== Bronchoalveolar lavage fluid proteome of a mouse with bronchopneumonia, acetone-precipitated [1-351 of 1054] ==

Bronchoalveolar lavage washes the airways and alveoli with saline and recovers the fluid lining the lung, together with the cells floating in it. This lavage came from a mouse with bronchopneumonia. Its proteins were precipitated with cold acetone and digested with trypsin, as part of a comparison of precipitation methods for preparing lavage samples for mass spectrometry.

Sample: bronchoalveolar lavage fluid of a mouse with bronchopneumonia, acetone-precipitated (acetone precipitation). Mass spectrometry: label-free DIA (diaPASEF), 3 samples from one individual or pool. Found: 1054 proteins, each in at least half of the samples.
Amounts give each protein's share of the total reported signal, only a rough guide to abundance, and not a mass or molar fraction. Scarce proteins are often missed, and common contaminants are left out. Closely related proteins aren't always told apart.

- Alpha-1-antitrypsin 1-2 (Serpina1b) [P22599]; 3.4%
- Albumin (Alb) [P07724]; 3.3%
- Serotransferrin (Tf) [Q921I1]; 3%
- Protein S100-A9 (S100a9) [P31725]; 2.7%
- Histone H4 (H4c1) [P62806]; 2.4%
- Uteroglobin (Scgb1a1) [Q06318]; 2.4%
- Hemopexin (Hpx) [Q91X72]; 2.2%
- Lysozyme C-2 (Lyz2) [P08905]; 2.2%
- Histone H2A type 1-B (H2ac4) [C0HKE1]; 2.2%
- Chitinase-like protein 3 (Chil3) [O35744]; 1.9%
- Pulmonary surfactant-associated protein D (Sftpd) [P50404]; 1.9%
- Alpha-1-antitrypsin 1-4 (Serpina1d) [Q00897]; 1.8%
- Kininogen-1 (Kng1) [O08677]; 1.8%
- Chitinase-3-like protein 1 (Chi3l1) [Q61362]; 1.7%
- Histone H2B type 1-F/J/L (H2bc7) [P10853]; 1.7%
- Pulmonary surfactant-associated protein B (Sftpb) [P50405]; 1.7%
- Complement C3 (C3) [P01027]; 1.7%
- Serine protease inhibitor A3K (Serpina3k) [P07759]; 1.7%
- Haptoglobin (Hp) [Q61646]; 1.6%
- Alpha-2-HS-glycoprotein (Ahsg) [P29699]; 1.5%
- Hemoglobin subunit beta-1 (Hbb-b1) [P02088]; 1.5%
- Transthyretin (Ttr) [P07309]; 1.5%
- Vitamin D-binding protein (Gc) [P21614]; 1.2%
- Actin, cytoplasmic 2 (Actg1) [P63260]; 1.2%
- Carboxylesterase 1C (Ces1c) [P23953]; 1.1%
- Antithrombin-III (Serpinc1) [P32261]; 1.1%
- Protein S100-A8 (S100a8) [P27005]; 1.1%
- Gelsolin (Gsn) [P13020]; 1%
- Alpha-1-antitrypsin 1-1 (Serpina1a) [P07758]; 1%
- Histone H3.1 (H3c1) [P68433]; 0.94%
- Resistin-like alpha (Retnla) [Q9EP95]; 0.93%
- Lactotransferrin (Ltf) [P08071]; 0.92%
- Immunoglobulin kappa constant (Igkc) [P01837]; 0.88%
- Neutrophilic granule protein (Ngp) [O08692]; 0.75%
- Immunoglobulin heavy constant gamma 2B (Ighg2b) [P01867]; 0.73%
- Complement factor B (Cfb) [P04186]; 0.71%
- Pulmonary surfactant-associated protein A (Sftpa1) [P35242]; 0.66%
- Histidine-rich glycoprotein (Hrg) [Q9ESB3]; 0.63%
- Alpha-1-acid glycoprotein 1 (Orm1) [Q60590]; 0.61%
- Fetuin-B (Fetub) [Q9QXC1]; 0.61%
- Ceruloplasmin (Cp) [Q61147]; 0.6%
- Beta-2-glycoprotein 1 (Apoh) [Q01339]; 0.59%
- Clusterin (Clu) [Q06890]; 0.57%
- WAP four-disulfide core domain protein 2 (Wfdc2) [Q9DAU7]; 0.56%
- Ig gamma-1 chain C region secreted form (Ighg1) [P01868]; 0.5%
- Glutathione S-transferase omega-1 (Gsto1) [O09131]; 0.5%
- Complement factor D (Cfd) [P03953]; 0.49%
- Plasminogen (Plg) [P20918]; 0.47%
- Beta-2-microglobulin (B2m) [P01887]; 0.46%
- Hemoglobin subunit alpha (Hba) [P01942]; 0.44%
- Ig gamma-2A chain C region secreted form (P01864); 0.43%
- Complement C5 (C5) [P06684]; 0.39%
- Polymeric immunoglobulin receptor (Pigr) [O70570]; 0.37%
- Coronin-1B (Coro1b) [Q9WUM3]; 0.37%
- C-X-C motif chemokine 15 (Cxcl15) [Q9WVL7]; 0.36%
- Lysozyme C-1 (Lyz1) [P17897]; 0.35%
- Immunoglobulin kappa chain variable 12-41 (Igkv12-41) [P01635]; 0.35%
- Inter alpha-trypsin inhibitor, heavy chain 4 (Itih4) [A6X935]; 0.33%
- Protein AMBP (Ambp) [Q07456]; 0.3%
- Fibrinogen gamma chain (Fgg) [Q8VCM7]; 0.3%
- Murinoglobulin-1 (Mug1) [P28665]; 0.29%
- Ig kappa chain V-II region 26-10 (P01631); 0.29%
- Afamin (Afm) [O89020]; 0.29%
- Fibrinogen alpha chain (Fga) [E9PV24]; 0.28%
- Plastin-2 (Lcp1) [Q61233]; 0.27%
- Neutrophil gelatinase-associated lipocalin (Lcn2) [P11672]; 0.26%
- Complement factor I (Cfi) [Q61129]; 0.26%
- Methanethiol oxidase (Selenbp1) [P17563]; 0.26%
- Intercellular adhesion molecule 1 (Icam1) [P13597]; 0.25%
- Proteasome subunit beta type-2 (Psmb2) [Q9R1P3]; 0.25%
- Ferritin light chain 1 (Ftl1) [P29391]; 0.24%
- Pregnancy zone protein (Pzp) [Q61838]; 0.23%
- Apolipoprotein A-IV (Apoa4) [P06728]; 0.23%
- Fibronectin (Fn1) [P11276]; 0.23%
- Complement factor H (Cfh) [P06909]; 0.23%
- Protein S100-A11 (S100a11) [P50543]; 0.22%
- Fibrinogen beta chain (Fgb) [Q8K0E8]; 0.22%
- Inhibitor of carbonic anhydrase (Inhca) [Q9DBD0]; 0.2%
- Dipeptidyl peptidase 1 (Ctsc) [P97821]; 0.2%
- Corticosteroid-binding globulin (Serpina6) [Q06770]; 0.2%
- Prothrombin (F2) [P19221]; 0.2%
- Napsin-A (Napsa) [O09043]; 0.19%
- Moesin (Msn) [P26041]; 0.19%
- Ig kappa chain V-III region PC 7043 (P01665); 0.19%
- Immunoglobulin kappa chain variable 6-17 (Igkv6-17) [P01633]; 0.19%
- Prosaposin (Psap) [Q61207]; 0.19%
- L-lactate dehydrogenase A chain (Ldha) [P06151]; 0.19%
- Superoxide dismutase [Cu-Zn] (Sod1) [P08228]; 0.19%
- Histone H2A type 2-C (H2ac20) [Q64523]; 0.18%
- Immunoglobulin heavy constant mu (Ighm) [P01872]; 0.18%
- Cathepsin S (Ctss) [O70370]; 0.18%
- Serine protease inhibitor A3N (Serpina3n) [Q91WP6]; 0.18%
- Ig kappa chain V-V region L6 (P01638); 0.18%
- Zinc-alpha-2-glycoprotein (Azgp1) [Q64726]; 0.18%
- Ferritin heavy chain (Fth1) [P09528]; 0.17%
- Glutathione S-transferase Mu 1 (Gstm1) [P10649]; 0.17%
- Ig heavy chain V region AC38 205.12 (P06330); 0.17%
- Peroxiredoxin-6 (Prdx6) [O08709]; 0.16%
- Myeloperoxidase (Mpo) [P11247]; 0.15%
- CD44 antigen (Cd44) [P15379]; 0.15%
- Acidic mammalian chitinase (Chia) [Q91XA9]; 0.15%
- Ig kappa chain V-V region HP 123E6 (P01646); 0.15%
- NPC intracellular cholesterol transporter 2 (Npc2) [Q9Z0J0]; 0.15%
- Aldehyde dehydrogenase 1A1 (Aldh1a1) [P24549]; 0.14%
- Alpha-2-antiplasmin (Serpinf2) [Q61247]; 0.14%
- Glyceraldehyde-3-phosphate dehydrogenase (Gapdh) [P16858]; 0.14%
- Coagulation factor XII (F12) [Q80YC5]; 0.14%
- Plasma kallikrein (Klkb1) [P26262]; 0.14%
- Angiotensinogen (Agt) [P11859]; 0.14%
- Histone H1.2 (H1-2) [P15864]; 0.14%
- Elongation factor 1-alpha 1 (Eef1a1) [P10126]; 0.14%
- Immunoglobulin lambda variable 2 (P01728); 0.14%
- Ig gamma-3 chain C region (P03987); 0.14%
- Eosinophil cationic protein 2 (Ear2) [P97425]; 0.14%
- Apolipoprotein A-I (Apoa1) [Q00623]; 0.13%
- Cathelicidin antimicrobial peptide (Camp) [P51437]; 0.13%
- Alpha-1B-glycoprotein (A1bg) [Q19LI2]; 0.12%
- Transketolase (Tkt) [P40142]; 0.12%
- Immunoglobulin kappa variable 5-48 (Igkv5-48) [P01642]; 0.12%
- Properdin (Cfp) [P11680]; 0.12%
- Complement C4-B (C4b) [P01029]; 0.12%
- Inter-alpha-trypsin inhibitor heavy chain H2 (Itih2) [Q61703]; 0.12%
- Peroxiredoxin-1 (Prdx1) [P35700]; 0.11%
- Carbonyl reductase [NADPH] 2 (Cbr2) [P08074]; 0.11%
- Major prion protein (Prnp) [P04925]; 0.11%
- H-2 class I histocompatibility antigen, Q10 alpha chain (H2-Q10) [P01898]; 0.11%
- 14-3-3 protein zeta/delta (Ywhaz) [P63101]; 0.11%
- Calmodulin-1 (Calm1) [P0DP26]; 0.11%
- Alpha-1-acid glycoprotein 2 (Orm2) [P07361]; 0.11%
- Glutathione peroxidase 3 (Gpx3) [P46412]; 0.11%
- Monocyte differentiation antigen CD14 (Cd14) [P10810]; 0.11%
- Lumican (Lum) [P51885]; 0.11%
- Major urinary protein 18 (Mup18) [A2BIM8]; 0.1%
- Immunoglobulin kappa chain variable 9-120 (Igkv9-120) [P01639]; 0.1%
- Heat shock protein HSP 90-beta (Hsp90ab1) [P11499]; 0.1%
- Clathrin heavy chain 1 (Cltc) [Q68FD5]; 0.1%
- Cytochrome c, somatic (Cycs) [P62897]; 0.1%
- Peptidyl-prolyl cis-trans isomerase A (Ppia) [P17742]; 0.099%
- Plasma protease C1 inhibitor (Serping1) [P97290]; 0.099%
- Sulfhydryl oxidase 1 (Qsox1) [Q8BND5]; 0.097%
- Peroxiredoxin-5, mitochondrial (Prdx5) [P99029]; 0.096%
- Glucose-6-phosphate isomerase (Gpi) [P06745]; 0.096%
- Eosinophil cationic protein 1 (Ear1) [P97426]; 0.095%
- Vimentin (Vim) [P20152]; 0.095%
- Cathepsin D (Ctsd) [P18242]; 0.095%
- Actin, alpha skeletal muscle (Acta1) [P68134]; 0.094%
- Heat shock cognate 71 kDa protein (Hspa8) [P63017]; 0.093%
- Ig heavy chain V region 1-62-3 (Ighv1-62-3) [P01754]; 0.093%
- Leukocyte elastase inhibitor A (Serpinb1a) [Q9D154]; 0.093%
- Heparin cofactor 2 (Serpind1) [P49182]; 0.092%
- Fructose-bisphosphate aldolase A (Aldoa) [P05064]; 0.092%
- Alpha-enolase (Eno1) [P17182]; 0.09%
- Pyruvate kinase PKM (Pkm) [P52480]; 0.088%
- Cathepsin B (Ctsb) [P10605]; 0.088%
- Myosin light polypeptide 6 (Myl6) [Q60605]; 0.087%
- Glutathione S-transferase Mu 2 (Gstm2) [P15626]; 0.087%
- Extracellular superoxide dismutase [Cu-Zn] (Sod3) [O09164]; 0.085%
- Profilin-1 (Pfn1) [P62962]; 0.085%
- Leukemia inhibitory factor receptor (Lifr) [P42703]; 0.083%
- Epidermal growth factor receptor (Egfr) [Q01279]; 0.083%
- Progranulin (Grn) [P28798]; 0.083%
- Peptidoglycan recognition protein 1 (Pglyrp1) [O88593]; 0.083%
- Prothymosin alpha (Ptma) [P26350]; 0.083%
- Cofilin-1 (Cfl1) [P18760]; 0.082%
- Annexin A1 (Anxa1) [P10107]; 0.081%
- Vitronectin (Vtn) [P29788]; 0.081%
- Serum paraoxonase/lactonase 3 (Pon3) [Q62087]; 0.081%
- Pro-cathepsin H (Ctsh) [P49935]; 0.08%
- Macrophage colony-stimulating factor 1 receptor (Csf1r) [P09581]; 0.08%
- Mucin-4 (Muc4) [Q8JZM8]; 0.08%
- Tubulin alpha-1A chain (Tuba1a) [P68369]; 0.077%
- Resistin-like gamma (Retnlg) [Q8K426]; 0.075%
- Serine protease inhibitor A3M (Serpina3m) [Q03734]; 0.074%
- Ig alpha chain C region (P01878); 0.072%
- Glutathione S-transferase A4 (Gsta4) [P24472]; 0.072%
- Ig lambda-1 chain C region (P01843); 0.069%
- Complement C1q subcomponent subunit B (C1qb) [P14106]; 0.068%
- Ig heavy chain V region 3-6 (Ighv3-6) [P18531]; 0.068%
- Immunoglobulin J chain (Jchain) [P01592]; 0.067%
- 6-phosphogluconate dehydrogenase, decarboxylating (Pgd) [Q9DCD0]; 0.067%
- Advanced glycosylation end product-specific receptor (Ager) [Q62151]; 0.067%
- Regenerating islet-derived protein 3-gamma (Reg3g) [O09049]; 0.067%
- Ig heavy chain V region 6.96 (P18528); 0.066%
- Interleukin-1 receptor accessory protein (Il1rap) [Q61730]; 0.066%
- Ig kappa chain V-V region MOPC 149 (P01636); 0.065%
- Cystatin-C (Cst3) [P21460]; 0.065%
- Extracellular matrix protein 1 (Ecm1) [Q61508]; 0.065%
- Adenylyl cyclase-associated protein 1 (Cap1) [P40124]; 0.064%
- Cell division control protein 42 homolog (Cdc42) [P60766]; 0.064%
- Ig kappa chain V region Mem5 (P84750); 0.063%
- Alpha-actinin-1 (Actn1) [Q7TPR4]; 0.063%
- Cathepsin Z (Ctsz) [Q9WUU7]; 0.062%
- Keratin, type I cytoskeletal 19 (Krt19) [P19001]; 0.062%
- C-C motif chemokine 9 (Ccl9) [P51670]; 0.062%
- C-reactive protein (Crp) [P14847]; 0.061%
- Coronin-1A (Coro1a) [O89053]; 0.061%
- Complement component C9 (C9) [P06683]; 0.06%
- Alpha-1-antitrypsin 1-5 (Serpina1e) [Q00898]; 0.059%
- Ig kappa chain V-V region HP 124E1 (P01647); 0.059%
- Complement component C8 beta chain (C8b) [Q8BH35]; 0.058%
- Transforming growth factor-beta-induced protein ig-h3 (Tgfbi) [P82198]; 0.057%
- Nucleoside diphosphate kinase B (Nme2) [Q01768]; 0.057%
- Major urinary protein 2 (Mup2) [P11589]; 0.056%
- Complement component C8 alpha chain (C8a) [Q8K182]; 0.056%
- Interferon alpha/beta receptor 2 (Ifnar2) [O35664]; 0.056%
- Transaldolase (Taldo1) [Q93092]; 0.055%
- Beta-glucuronidase (Gusb) [P12265]; 0.054%
- Chitinase-like protein 4 (Chil4) [Q91Z98]; 0.054%
- Guanine deaminase (Gda) [Q9R111]; 0.054%
- Proteasome subunit beta type-7 (Psmb7) [P70195]; 0.053%
- Ribonuclease 4 (Rnase4) [Q9JJH1]; 0.053%
- Glutathione S-transferase A3 (Gsta3) [P30115]; 0.052%
- Thymosin beta-4 (Tmsb4x) [P20065]; 0.052%
- Actin-related protein 2/3 complex subunit 5 (Arpc5) [Q9CPW4]; 0.051%
- Isocitrate dehydrogenase [NADP] cytoplasmic (Idh1) [O88844]; 0.05%
- Ig lambda-2 chain C region (Iglc2) [P01844]; 0.05%
- Myosin-9 (Myh9) [Q8VDD5]; 0.05%
- Integrin beta-2 (Itgb2) [P11835]; 0.049%
- Platelet-activating factor acetylhydrolase (Pla2g7) [Q60963]; 0.048%
- CD177 antigen (Cd177) [Q8R2S8]; 0.048%
- Destrin (Dstn) [Q9R0P5]; 0.048%
- Gamma-interferon-inducible lysosomal thiol reductase (Ifi30) [Q9ESY9]; 0.048%
- Complement C1q subcomponent subunit C (C1qc) [Q02105]; 0.047%
- Protein S100-A6 (S100a6) [P14069]; 0.047%
- Prostasin (Prss8) [Q9ESD1]; 0.047%
- Inter-alpha-trypsin inhibitor heavy chain H3 (Itih3) [Q61704]; 0.047%
- Complement component C8 gamma chain (C8g) [Q8VCG4]; 0.046%
- Non-histone chromosomal protein HMG-17 (Hmgn2) [P09602]; 0.046%
- Thioredoxin reductase 1, cytoplasmic (Txnrd1) [Q9JMH6]; 0.046%
- Annexin A2 (Anxa2) [P07356]; 0.046%
- EGF-containing fibulin-like extracellular matrix protein 1 (Efemp1) [Q8BPB5]; 0.046%
- Glutathione reductase, mitochondrial (Gsr) [P47791]; 0.044%
- Collagen alpha-2(VI) chain (Col6a2) [Q02788]; 0.043%
- Protein Z-dependent protease inhibitor (Serpina10) [Q8R121]; 0.043%
- Adiponectin (Adipoq) [Q60994]; 0.043%
- Thioredoxin (Txn) [P10639]; 0.041%
- Peptidyl-prolyl cis-trans isomerase B (Ppib) [P24369]; 0.041%
- Lipoprotein lipase (Lpl) [P11152]; 0.041%
- Cadherin-1 (Cdh1) [P09803]; 0.041%
- Selenoprotein P (Selenop) [P70274]; 0.041%
- Dipeptidase 2 (Dpep2) [Q8C255]; 0.041%
- Phosphoglycerate mutase 1 (Pgam1) [Q9DBJ1]; 0.04%
- Neuropilin-1 (Nrp1) [P97333]; 0.04%
- Ras-related C3 botulinum toxin substrate 2 (Rac2) [Q05144]; 0.04%
- Carboxypeptidase N subunit 2 (Cpn2) [Q9DBB9]; 0.039%
- Myeloblastin (Prtn3) [Q61096]; 0.039%
- Pigment epithelium-derived factor (Serpinf1) [P97298]; 0.038%
- Tubulin beta-4B chain (Tubb4b) [P68372]; 0.038%
- Neutrophil elastase (Elane) [Q3UP87]; 0.038%
- Proteasome subunit alpha type-1 (Psma1) [Q9R1P4]; 0.038%
- Calcium-activated chloride channel regulator 1 (Clca1) [Q9D7Z6]; 0.038%
- 14-3-3 protein epsilon (Ywhae) [P62259]; 0.038%
- Heat shock protein HSP 90-alpha (Hsp90aa1) [P07901]; 0.037%
- Actin-related protein 2 (Actr2) [P61161]; 0.037%
- Complement C1q subcomponent subunit A (C1qa) [P98086]; 0.037%
- Rab GDP dissociation inhibitor beta (Gdi2) [Q61598]; 0.036%
- Actin-related protein 2/3 complex subunit 1B (Arpc1b) [Q9WV32]; 0.036%
- Annexin A5 (Anxa5) [P48036]; 0.036%
- L-selectin (Sell) [P18337]; 0.036%
- Annexin A3 (Anxa3) [O35639]; 0.036%
- Actin-related protein 2/3 complex subunit 4 (Arpc4) [P59999]; 0.036%
- Transitional endoplasmic reticulum ATPase (Vcp) [Q01853]; 0.035%
- Ig heavy chain V region 441 (P01806); 0.035%
- Mucin-1 (Muc1) [Q02496]; 0.035%
- Proteasome subunit alpha type-7 (Psma7) [Q9Z2U0]; 0.035%
- Purine nucleoside phosphorylase (Pnp) [P23492]; 0.034%
- Proteasome subunit beta type-4 (Psmb4) [P99026]; 0.034%
- Malate dehydrogenase, cytoplasmic (Mdh1) [P14152]; 0.034%
- Thrombospondin-1 (Thbs1) [P35441]; 0.034%
- Tropomyosin alpha-3 chain (Tpm3) [P21107]; 0.034%
- Vinculin (Vcl) [Q64727]; 0.033%
- Actin-related protein 3 (Actr3) [Q99JY9]; 0.033%
- Phosphatidylinositol-glycan-specific phospholipase D (Gpld1) [O70362]; 0.033%
- 14-3-3 protein gamma (Ywhag) [P61982]; 0.033%
- Phospholipid transfer protein (Pltp) [P55065]; 0.033%
- Tetranectin (Clec3b) [P43025]; 0.033%
- High mobility group protein B2 (Hmgb2) [P30681]; 0.033%
- Complement C2 (C2) [P21180]; 0.033%
- Inter-alpha-trypsin inhibitor heavy chain H1 (Itih1) [Q61702]; 0.032%
- Glycogen phosphorylase, liver form (Pygl) [Q9ET01]; 0.032%
- Actin, alpha cardiac muscle 1 (Actc1) [P68033]; 0.032%
- Glutathione peroxidase 1 (Gpx1) [P11352]; 0.032%
- Proteasome subunit beta type-1 (Psmb1) [O09061]; 0.032%
- Mannose-binding protein A (Mbl1) [P39039]; 0.032%
- Galectin-3 (Lgals3) [P16110]; 0.032%
- Ganglioside GM2 activator (Gm2a) [Q60648]; 0.032%
- Rho GDP-dissociation inhibitor 2 (Arhgdib) [Q61599]; 0.032%
- C4b-binding protein (C4bpa) [P08607]; 0.032%
- Histone H2A.Z (H2az1) [P0C0S6]; 0.031%
- Chloride intracellular channel protein 1 (Clic1) [Q9Z1Q5]; 0.031%
- Actin-related protein 2/3 complex subunit 2 (Arpc2) [Q9CVB6]; 0.03%
- Actin-related protein 2/3 complex subunit 3 (Arpc3) [Q9JM76]; 0.03%
- Serum amyloid P-component (Apcs) [P12246]; 0.03%
- Retinol-binding protein 4 (Rbp4) [Q00724]; 0.03%
- F-actin-capping protein subunit alpha-1 (Capza1) [P47753]; 0.03%
- Osteopontin (Spp1) [P10923]; 0.03%
- Na(+)/H(+) exchange regulatory cofactor NHE-RF1 (Nherf1) [P70441]; 0.03%
- Peroxiredoxin-2 (Prdx2) [Q61171]; 0.03%
- Retinoic acid-induced protein 3 (Gprc5a) [Q8BHL4]; 0.029%
- Fibulin-1 (Fbln1) [Q08879]; 0.029%
- Lysosomal alpha-mannosidase (Man2b1) [O09159]; 0.029%
- Serum paraoxonase/arylesterase 1 (Pon1) [P52430]; 0.029%
- Apolipoprotein E (Apoe) [P08226]; 0.029%
- C-C motif chemokine 6 (Ccl6) [P27784]; 0.029%
- Histone H1.4 (H1-4) [P43274]; 0.029%
- Proteasome subunit alpha type-6 (Psma6) [Q9QUM9]; 0.028%
- Carboxylesterase 1D (Ces1d) [Q8VCT4]; 0.028%
- All-trans-retinol dehydrogenase [NAD(+)] ADH7 (Adh7) [Q64437]; 0.028%
- Filamin-A (Flna) [Q8BTM8]; 0.028%
- Apolipoprotein A-II (Apoa2) [P09813]; 0.028%
- Tumor necrosis factor receptor superfamily member 1B (Tnfrsf1b) [P25119]; 0.028%
- Transgelin-2 (Tagln2) [Q9WVA4]; 0.028%
- Lamin-B1 (Lmnb1) [P14733]; 0.027%
- Glutamyl aminopeptidase (Enpep) [P16406]; 0.027%
- Myosin regulatory light chain 12B (Myl12b) [Q3THE2]; 0.027%
- Proteasome subunit alpha type-5 (Psma5) [Q9Z2U1]; 0.027%
- Carbonic anhydrase 2 (Ca2) [P00920]; 0.027%
- Ezrin (Ezr) [P26040]; 0.027%
- Glutathione S-transferase P 1 (Gstp1) [P19157]; 0.027%
- Alpha-actinin-4 (Actn4) [P57780]; 0.027%
- WD repeat-containing protein 1 (Wdr1) [O88342]; 0.027%
- Tyrosine-protein kinase receptor UFO (Axl) [Q00993]; 0.027%
- Coactosin-like protein (Cotl1) [Q9CQI6]; 0.027%
- Poly(rC)-binding protein 1 (Pcbp1) [P60335]; 0.027%
- Proteasome subunit alpha type-4 (Psma4) [Q9R1P0]; 0.027%
- Protein disulfide-isomerase A3 (Pdia3) [P27773]; 0.026%
- N-acetylmuramoyl-L-alanine amidase (Pglyrp2) [Q8VCS0]; 0.026%
- Elongation factor 2 (Eef2) [P58252]; 0.026%
- Phosphoglycerate kinase 1 (Pgk1) [P09411]; 0.026%
- Calreticulin (Calr) [P14211]; 0.026%
- Triosephosphate isomerase (Tpi1) [P17751]; 0.026%
- Macrophage-capping protein (Capg) [P24452]; 0.025%
- Protein S100-A13 (S100a13) [P97352]; 0.025%
- High mobility group protein B1 (Hmgb1) [P63158]; 0.025%
- Macrophage migration inhibitory factor (Mif) [P34884]; 0.025%
- Leukotriene A-4 hydrolase (Lta4h) [P24527]; 0.025%
- Protein disulfide-isomerase (P4hb) [P09103]; 0.025%
- Procollagen C-endopeptidase enhancer 1 (Pcolce) [Q61398]; 0.025%
- Coagulation factor XIII B chain (F13b) [Q07968]; 0.025%
- Anterior gradient protein 2 homolog (Agr2) [O88312]; 0.024%
- Transforming protein RhoA (Rhoa) [Q9QUI0]; 0.024%
- Insulin-degrading enzyme (Ide) [Q9JHR7]; 0.024%
- H-2 class I histocompatibility antigen, Q8 alpha chain (H2-Q8) [P14430]; 0.024%
- Heterogeneous nuclear ribonucleoproteins C1/C2 (Hnrnpc) [Q9Z204]; 0.024%
- Integrin alpha-M (Itgam) [P05555]; 0.024%
- Adhesion G protein-coupled receptor F5 (Adgrf5) [G5E8Q8]; 0.024%
- Collagen alpha-1(III) chain (Col3a1) [P08121]; 0.023%
- Carboxypeptidase B2 (Cpb2) [Q9JHH6]; 0.023%
- BTB/POZ domain-containing protein KCTD12 (Kctd12) [Q6WVG3]; 0.023%
- Tubulin polymerization-promoting protein family member 3 (Tppp3) [Q9CRB6]; 0.023%
- Galectin-3-binding protein (Lgals3bp) [Q07797]; 0.023%

Plasma proteins that leak into the airspaces lead the list, among them alpha-1-antitrypsin, albumin, transferrin, hemopexin and complement C3. Alongside them are lung-specific secretions such as uteroglobin from club cells and surfactant proteins B, D and A, the mouse macrophage products chitinase-like protein 3 and resistin-like alpha, and neutrophil markers (S100-A8, S100-A9, neutrophilic granule protein, lactotransferrin), as expected in an inflamed lung. All material comes from a single animal, and the haemoglobin chains point to some blood in the lavage.